TGGT1_258170 (Uncharacterized protein), Toxoplasma gondii

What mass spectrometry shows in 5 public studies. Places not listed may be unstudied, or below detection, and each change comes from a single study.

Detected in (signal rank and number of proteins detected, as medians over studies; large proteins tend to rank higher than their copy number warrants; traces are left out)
* tachyzoites; #890 of 4400 (3 studies, 860 to 900)
* cultured cells; #840 of 2600 (1 study)

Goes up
* cultured human cells | Toxoplasma gondii infection vs uninfected | quantified only in infected (n=6)